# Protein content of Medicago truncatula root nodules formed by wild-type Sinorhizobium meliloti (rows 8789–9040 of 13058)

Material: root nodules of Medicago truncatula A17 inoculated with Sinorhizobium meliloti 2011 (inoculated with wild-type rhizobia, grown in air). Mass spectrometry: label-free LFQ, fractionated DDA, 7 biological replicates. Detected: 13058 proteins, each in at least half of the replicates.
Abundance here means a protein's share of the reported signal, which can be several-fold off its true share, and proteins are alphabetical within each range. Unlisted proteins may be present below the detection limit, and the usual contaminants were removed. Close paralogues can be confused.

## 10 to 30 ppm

| Gene or accession | Name | Matched species |
| --- | --- | --- |
| 11407520 | Polyol transporter-like protein, putative | Medicago truncatula |
| 11408074 | Glutaredoxin C4 | Medicago truncatula |
| 11410764 | Proteasome subunit beta | Medicago truncatula |
| 11416384 | Polyamine oxidase | Medicago truncatula |
| 11423544 | ADP-ribosylation factor-like protein A1B | Medicago truncatula |
| 11432047 | Nicotiana tabacum ORF protein | Medicago truncatula |
| 11433272 | Putative nucleotide-binding alpha-beta plait domain-containing protein | Medicago truncatula |
| 11434467 | Meprin and TRAF (MATH)-like domain protein | Medicago truncatula |
| 11441757 | Hydroxyproline-rich glycoprotein family protein | Medicago truncatula |
| 11443154 | RNA-directed DNA methylation protein | Medicago truncatula |
| 11445807 | Cytochrome P450 family 71 protein | Medicago truncatula |
| 25483015 | Bet1-like SNARE protein 1-1 | Medicago truncatula |
| 25490008 | Endo-1,4-beta-xylanase A-like protein | Medicago truncatula |
| 25491322 | Peptide deformylase | Medicago truncatula |
| 25492064 | Photosystem II biogenesis protein | Medicago truncatula |
| 25492172 | Fasciclin-like arabinogalactan protein 16 | Medicago truncatula |
| 25493265 | Putative amidase | Medicago truncatula |
| 25494113 | Importin subunit alpha | Medicago truncatula |
| 25497288 | Late embryogenesis abundant protein | Medicago truncatula |
| 25500037 | Auxin efflux carrier family protein | Medicago truncatula |
| 25502278 | Plant invertase/pectin methylesterase inhibitor | Medicago truncatula |
| A0A072V1K2 | Diacylglycerol kinase | Medicago truncatula |
| A0A072V1M1 | Alpha/beta fold hydrolase | Medicago truncatula |
| A0A072V9X4 | Putative tetratricopeptide-like helical domain, thioredoxin-like protein | Medicago truncatula |
| fusA2 | Putative elongation factor G | Sinorhizobium meliloti |
| G7KKY1 | Cystathionine gamma-synthase | Medicago truncatula |
| G7L058 | GTP cyclohydrolase I 1 | Medicago truncatula |
| ID:35936270 | hypothetical protein | Sinorhizobium meliloti |
| ID:35937238 | Putative transcriptional regulator,lacI family protein | Sinorhizobium meliloti |
| ID:35965406 | hypothetical protein | Sinorhizobium meliloti |
| ID:35965499 | hypothetical protein | Sinorhizobium meliloti |
| ID:35966575 | hypothetical protein | Sinorhizobium meliloti |
| MTR_1g010310 | Nodule Cysteine-Rich (NCR) secreted peptide | Medicago truncatula |
| MTR_3g046320 | 60S ribosomal protein L18a | Medicago truncatula |
| MTR_7g013770 | Exocyst subunit Exo70 family protein | Medicago truncatula |
| MTR_7g108610 | Heat shock factor-binding protein | Medicago truncatula |
| oppD | ABC transporter of tetrapeptides and some tripeptides,ATP-binding protein | Sinorhizobium meliloti |
| SERK5 | Putative transferase, protein kinase RLK-Pelle-LRR-II family | Medicago truncatula |
| stcD | N-methylproline demethylase | Sinorhizobium meliloti |

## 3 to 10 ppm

| Gene or accession | Protein name | Organism |
| --- | --- | --- |
| 11405547 | Legumain | Medicago truncatula |
| 11406230 | Polyadenylate-binding protein II | Medicago truncatula |
| 11406881 | Receptor-like serine/threonine-protein kinase | Medicago truncatula |
| 11407996 | Putative tRNA (Guanine(9)-N(1))-methyltransferase | Medicago truncatula |
| 11408786 | Putative ribosome biogenesis protein Nop16 | Medicago truncatula |
| 11409814 | Sigma factor sigb regulation rsbq-like protein | Medicago truncatula |
| 11409924 | Potassium transporter | Medicago truncatula |
| 11409951 | Transcription initiation factor TFIID protein, putative | Medicago truncatula |
| 11410964 | Bystin, putative | Medicago truncatula |
| 11411259 | DUF538 family protein | Medicago truncatula |
| 11411674 | Putative SNARE associated golgi family protein | Medicago truncatula |
| 11411805 | SAC3/GANP/Nin1/mts3/eIF-3 p25 family protein | Medicago truncatula |
| 11412909 | DNA-damage-repair/toleration DRT100-like protein | Medicago truncatula |
| 11413435 | MYB transcription factor MYB48 | Medicago truncatula |
| 11414216 | Putative nucleotide-binding alpha-beta plait domain, SPOC-like domain-containing protein | Medicago truncatula |
| 11414514 | Histone deacetylase superfamily protein | Medicago truncatula |
| 11414613 | Phototropic-responsive NPH3 family protein | Medicago truncatula |
| 11414676 | Autophagy protein beclin 1 | Medicago truncatula |
| 11415829 | Plant/F12P19-7 protein | Medicago truncatula |
| 11416539 | Lipid transfer protein | Medicago truncatula |
| 11417871 | Putative small VCP/p97-interacting protein | Medicago truncatula |
| 11418094 | MAPK phosphatase | Medicago truncatula |
| 11420033 | Putative transcription factor WD40-like family | Medicago truncatula |
| 11420835 | Dormancy/auxin associated protein | Medicago truncatula |
| 11422260 | Poly(A) polymerase-like protein | Medicago truncatula |
| 11424235 | Receptor-like serine/threonine-protein kinase | Medicago truncatula |
| 11424317 | Disease resistance protein (TIR-NBS-LRR class) | Medicago truncatula |
| 11424765 | DS12 from 2D-PAGE of leaf protein, putative | Medicago truncatula |
| 11424991 | ATP-binding ABC transporter | Medicago truncatula |
| 11426425 | Alpha/beta fold hydrolase | Medicago truncatula |
| 11427139 | Electron transfer flavoprotein-ubiquinone oxidoreductase | Medicago truncatula |
| 11428221 | Cytochrome P450 family protein | Medicago truncatula |
| 11428726 | Phospholipase D alpha 1 | Medicago truncatula |
| 11430217 | Mediator of RNA polymerase II transcription subunit 15a, putative | Medicago truncatula |
| 11430294 | Putative nucleotide-binding alpha-beta plait domain-containing protein | Medicago truncatula |
| 11431567 | Ethylene receptor | Medicago truncatula |
| 11432371 | S-adenosylmethionine synthase | Medicago truncatula |
| 11432980 | Glutathione peroxidase | Medicago truncatula |
| 11433146 | Expansin | Medicago truncatula |
| 11433399 | Chloride conductance regulatory protein ICln protein | Medicago truncatula |
| 11433621 | Putative saposin | Medicago truncatula |
| 11434564 | Histone deacetylase HDT2, putative | Medicago truncatula |
| 11434954 | Formin-like protein | Medicago truncatula |
| 11435261 | Xyloglucan endotransglucosylase/hydrolase | Medicago truncatula |
| 11435776 | Putative ribonuclease Nob1, ribonuclease, PIN domain-containing protein | Medicago truncatula |
| 11436625 | DNA/RNA-binding protein Kin17, motif protein | Medicago truncatula |
| 11436794 | Putative transcription factor C2H2 family | Medicago truncatula |
| 11437639 | Heavy metal P-type ATPase | Medicago truncatula |
| 11438315 | Geranylgeranyltransferase type I beta subunit | Medicago truncatula |
| 11438547 | Putative Zinc finger, RanBP2-type | Medicago truncatula |
| 11439395 | A1 cistron-splicing factor AAR2 | Medicago truncatula |
| 11439466 | EF-hand pair protein | Medicago truncatula |
| 11440451 | Nudix hydrolase domain-containing protein | Medicago truncatula |
| 11440759 | Prolyl 4-hydroxylase alpha-like protein | Medicago truncatula |
| 11441091 | Uncharacterized protein | Medicago truncatula |
| 11441253 | Putative transcription factor VOZ family | Medicago truncatula |
| 11442282 | Monomeric form sarcosine oxidase | Medicago truncatula |
| 11443089 | Acyl-CoA N-acyltransferase (NAT) family protein | Medicago truncatula |
| 11443885 | AT3g20300/MQC12_5 | Medicago truncatula |
| 11444991 | Putative tetratricopeptide repeat protein 5, OB | Medicago truncatula |
| 11445111 | DNA polymerase I-like protein | Medicago truncatula |
| 11445843 | Transmembrane protein, putative | Medicago truncatula |
| 25479533 | Putative hexosyltransferase | Medicago truncatula |
| 25479653 | Galactose oxidase/kelch repeat protein | Medicago truncatula |
| 25480526 | Uncharacterized protein | Medicago truncatula |
| 25483041 | Beta-1,2-N-acetylglucosaminyltransferase II | Medicago truncatula |
| 25483823 | Cell division FtsZ-like protein | Medicago truncatula |
| 25484300 | Alpha/beta-hydrolase superfamily protein | Medicago truncatula |
| 25484825 | NAC transcription factor-like protein | Medicago truncatula |
| 25485016 | Cleavage stimulating factor, putative | Medicago truncatula |
| 25485270 | Cysteine-rich receptor-kinase-like protein | Medicago truncatula |
| 25485481 | Reticulon-like protein | Medicago truncatula |
| 25486680 | F-box/RNI/FBD-like domain protein | Medicago truncatula |
| 25487355 | Uncharacterized protein | Medicago truncatula |
| 25487364 | Transcription factor tfiiic, tau55-like protein, putative | Medicago truncatula |
| 25487927 | Myb/SANT-like DNA-binding domain protein | Medicago truncatula |
| 25488552 | Transmembrane protein, putative | Medicago truncatula |
| 25489534 | Putative Rhodanese-like domain-containing protein | Medicago truncatula |
| 25490165 | Transmembrane protein, putative | Medicago truncatula |
| 25490433 | Putative transcription factor C3H family | Medicago truncatula |
| 25490532 | Transmembrane protein | Medicago truncatula |
| 25491967 | Putative histone-lysine N-methyltransferase chromatin regulator PHD family | Medicago truncatula |
| 25493496 | LRR receptor-like kinase | Medicago truncatula |
| 25493624 | Putative UDP-glucuronate 4-epimerase | Medicago truncatula |
| 25493706 | PPR containing plant protein | Medicago truncatula |
| 25493724 | Lectin receptor kinase | Medicago truncatula |
| 25493789 | 60 kDa inner membrane protein | Medicago truncatula |
| 25494321 | Nudix hydrolase superfamily protein | Medicago truncatula |
| 25496243 | Receptor-like protein | Medicago truncatula |
| 25498988 | DUF1639 family protein | Medicago truncatula |
| 25499256 | High affinity inorganic phosphate transporter | Medicago truncatula |
| 25500026 | Glycosyltransferase | Medicago truncatula |
| 25500058 | Putative transcription factor C2H2 family | Medicago truncatula |
| 25500293 | Tim17/Tim22/Tim23/Pmp24 family protein | Medicago truncatula |
| 25500436 | Putative nucleotide-binding alpha-beta plait domain-containing protein | Medicago truncatula |
| 25500838 | Serine/Threonine-kinase plant-like protein, putative | Medicago truncatula |
| 25500910 | Mitochondral 37S ribosomal S27-like protein | Medicago truncatula |
| 25501313 | Xyloglucan endotransglucosylase/hydrolase | Medicago truncatula |
| 25501594 | Chitinase (Class Ib) / Hevein | Medicago truncatula |
| 25501907 | 50S ribosomal protein L29 | Medicago truncatula |
| 25502430 | CTP synthase | Medicago truncatula |
| 25502471 | DNA repair and recombination protein | Medicago truncatula |
| A0A072TPI5 | 50S ribosomal protein L13 | Medicago truncatula |
| A0A072TT19 | Flavonol synthase/flavanone 3-hydroxylase | Medicago truncatula |
| A0A072TU58 | Glutamyl-tRNA(Gln) amidotransferase subunit A-like protein | Medicago truncatula |
| A0A072TVL0 | MAP kinase organizer 1 | Medicago truncatula |
| A0A072TWI9 | Glycyl-tRNA synthetase alpha chain/beta chain | Medicago truncatula |
| A0A072U2U0 | Very-long-chain (3R)-3-hydroxyacyl-CoA dehydratase | Medicago truncatula |
| A0A072U533 | Clathrin adaptor complexes medium subunit family protein | Medicago truncatula |
| A0A072U583 | D-lactate dehydrogenase (Cytochrome) | Medicago truncatula |
| A0A072U9A9 | Putative SPX domain, major facilitator superfamily | Medicago truncatula |
| A0A072UD31 | Zeaxanthin epoxidase, chloroplastic | Medicago truncatula |
| A0A072UDV9 | Auxin efflux carrier family protein | Medicago truncatula |
| A0A072UEM0 | NBS1-like protein | Medicago truncatula |
| A0A072UG62 | Chromodomain helicase-DNA-binding protein | Medicago truncatula |
| A0A072UJJ8 | Phosphoinositide phosphatase SAC4 | Medicago truncatula |
| A0A072UN92 | Nodulin-like/MFS transporter | Medicago truncatula |
| A0A072UNV2 | RNA recognition motif | Medicago truncatula |
| A0A072USY2 | GDP-fucose O-fucosyltransferase-like protein | Medicago truncatula |
| A0A072UW64 | Peptide methionine sulfoxide reductase family protein | Medicago truncatula |
| A0A072V6H2 | Putative adenosinetriphosphatase | Medicago truncatula |
| A0A072V8J5 | Actin-related protein ARP4 | Medicago truncatula |
| A0A072VDC3 | Putative ubiquitinyl hydrolase 1 | Medicago truncatula |
| A0A072VFQ4 | RNA-dependent RNA polymerase | Medicago truncatula |
| A0A072VVP3 | Four ACT domain ACT domain protein which protein | Medicago truncatula |
| A0FK62 | Alfin-like transcription factor | Medicago truncatula |
| actS | Two component sensor histidine kinase,essential for acid-tolerance | Sinorhizobium meliloti |
| arsC | Arsenate reductase | Sinorhizobium meliloti |
| ccmG | Putative thiol:disulfide interchange protein (cytochrome C biogenesis protein) | Sinorhizobium meliloti |
| deoC | putative deoxyribose-phosphate aldolase | Sinorhizobium meliloti |
| G7I676 | Nucleolar/coiled-body phosphoprotein | Medicago truncatula |
| G7I8I5 | Esophageal cancer associated protein, putative | Medicago truncatula |
| G7IG10 | Component of IIS longevity pathway SMK-1 domain protein | Medicago truncatula |
| G7IHQ9 | DNA topoisomerase 6 subunit B | Medicago truncatula |
| G7IYC9 | B-block-binding subunit of tfiiic protein, putative | Medicago truncatula |
| G7J4Z9 | Beta-galactosidase | Medicago truncatula |
| G7JLT3 | GYF_2 domain-containing protein | Medicago truncatula |
| G7JNI9 | General transcription factor 3C-like protein | Medicago truncatula |
| G7K4M4 | Putative plant transposon protein domain-containing protein | Medicago truncatula |
| G7K600 | Non-specific serine/threonine protein kinase | Medicago truncatula |
| G7KPV7 | AAA-type ATPase family protein/ankyrin repeat protein | Medicago truncatula |
| G7KSF8 | Poly(RC)-binding-like protein | Medicago truncatula |
| G7KTA4 | Nucleolar complex-associated protein | Medicago truncatula |
| G7L871 | NADPH:adrenodoxin oxidoreductase, mitochondrial | Medicago truncatula |
| G7LE30 | Putative small monomeric GTPase | Medicago truncatula |
| G7LGP1 | LysM type receptor kinase | Medicago truncatula |
| G7LJD3 | EF hand calcium-binding family protein | Medicago truncatula |
| glpD | Putative glycerol-3-phosphate dehydrogenase | Sinorhizobium meliloti |
| hisC3 | Histidinol-phosphate aminotransferase | Sinorhizobium meliloti |
| hsdM | Putative modification enzyme transmembrane protein | Sinorhizobium meliloti |
| I3SZ44 | Defensin-like protein | Medicago truncatula |
| I3SZF4 | Transmembrane protein, putative | Medicago truncatula |
| ID:35916845 | hypothetical protein | Sinorhizobium meliloti |
| ID:35917064 | ABC transporter,periplasmic solute-binding protein | Sinorhizobium meliloti |
| ID:35919759 | Thiolase | Sinorhizobium meliloti |
| ID:35920390 | hypothetical protein | Sinorhizobium meliloti |
| ID:35920708 | phosphotransferase | Sinorhizobium meliloti |
| ID:35921456 | hypothetical protein | Sinorhizobium meliloti |
| ID:35921495 | Transcriptional regulator | Sinorhizobium meliloti |
| ID:35922611 | ABC transporter ATP-binding protein | Sinorhizobium meliloti |
| ID:35935062 | Putative D-amino acid dehydrogenase | Sinorhizobium meliloti |
| ID:35935173 | Trap-type periplasmic solute-binding protein,may be involved in transport of hydroxyproline | Sinorhizobium meliloti |
| ID:35936405 | Hypothetical protein | Sinorhizobium meliloti |
| ID:35937672 | TRAP-type transporter,periplasmic solute-binding protein | Sinorhizobium meliloti |
| ID:35937800 | hypothetical protein | Sinorhizobium meliloti |
| ID:35938082 | Putative sugar uptake ABC transporter periplasmic solute-binding protein precursor | Sinorhizobium meliloti |
| ID:35965278 | Altronate hydrolase,UxaA family | Sinorhizobium meliloti |
| ID:35965286 | hypothetical protein | Sinorhizobium meliloti |
| ID:35966314 | hypothetical protein | Sinorhizobium meliloti |
| ID:35966770 | hypothetical protein | Sinorhizobium meliloti |
| ID:35966838 | Hypothetical protein | Sinorhizobium meliloti |
| ID:35966981 | hypothetical protein | Sinorhizobium meliloti |
| ID:35967339 | putative transmembrane protein | Sinorhizobium meliloti |
| ID:35967475 | Putative transcriptional regulator | Sinorhizobium meliloti |
| ID:35967812 | Putative beta-xylosidase | Sinorhizobium meliloti |
| ID:35967834 | hypothetical protein | Sinorhizobium meliloti |
| ID:35968636 | Putative glycine-betaine and choline ABC transporter,ATP-binding component | Sinorhizobium meliloti |
| ID:35973249 | hypothetical protein | Sinorhizobium meliloti |
| ID:35973307 | Acetyltransferase | Sinorhizobium meliloti |
| ID:35973385 | Hypothetical protein | Sinorhizobium meliloti |
| ID:35973434 | hypothetical protein | Sinorhizobium meliloti |
| ilvG | Putative acetolactate synthase isozyme II large subunit | Sinorhizobium meliloti |
| iolD | Putative malonic semialdehyde oxidative decarboxylase | Sinorhizobium meliloti |
| mcpZ | putative methyl-accepting chemotaxis protein | Sinorhizobium meliloti |
| MTR_1g007390 | Auxin-independent growth promoter-like protein | Medicago truncatula |
| MTR_1g079925 | ASCH domain protein | Medicago truncatula |
| MTR_1g114540 | p-loop nucleoside triphosphate hydrolase superfamily protein | Medicago truncatula |
| MTR_2g090055 | Formiminotransferase-cyclodeaminase-like protein | Medicago truncatula |
| MTR_2g100240 | Myosin-like protein | Medicago truncatula |
| MTR_2g460880 | S-adenosylmethionine-dependent methyltransferase, putative | Medicago truncatula |
| MTR_3g056675 | Multidrug resistance protein ABC transporter family protein | Medicago truncatula |
| MTR_3g062940 | Bis(5-adenosyl)-triphosphatase | Medicago truncatula |
| MTR_3g070410 | ABC1 plant-like protein, putative | Medicago truncatula |
| MTR_3g102950 | RCD1-SRO-TAF4 (RST) plant domain protein | Medicago truncatula |
| MTR_3g118525 | N-acetylglucosaminyltransferase I | Medicago truncatula |
| MTR_4g014680 | Ethylene-overproduction protein | Medicago truncatula |
| MTR_4g051430 | 50S ribosomal protein L2 | Medicago truncatula |
| MTR_4g068270 | Orn/lys/arg decarboxylase major region protein | Medicago truncatula |
| MTR_4g071040 | Essential protein Yae1, amino-terminal protein | Medicago truncatula |
| MTR_4g094360 | WAT1-related protein | Medicago truncatula |
| MTR_4g108170 | ABC transporter A family protein | Medicago truncatula |
| MTR_4g124590 | 1-phosphatidylinositol-3-phosphate 5-kinase | Medicago truncatula |
| MTR_5g098980 | BZIP transcription factor | Medicago truncatula |
| MTR_8g027425 | Transducin family protein/WD-40 repeat protein | Medicago truncatula |
| MTR_8g076240 | Transmembrane protein, putative | Medicago truncatula |
| MTR_8g085290 | Actin-related protein 2/3 complex subunit 4 | Medicago truncatula |
| MTR_8g092630 | Cinnamyl alcohol dehydrogenase-like protein | Medicago truncatula |
| nadB | putative L-aspartate oxidase | Sinorhizobium meliloti |
| pcaJ | Beta-ketoadipate succinyl-CoA transferase | Sinorhizobium meliloti |
| psbD | Photosystem II D2 protein | Medicago truncatula |
| RDN2 | Hydroxyproline O-arabinosyltransferase RDN2 | Medicago truncatula |
| rkpI | Capsular polysaccharide biosynthesis export transmembrane protein | Sinorhizobium meliloti |
| uvrC | putative excinuclease ABC subunit C | Sinorhizobium meliloti |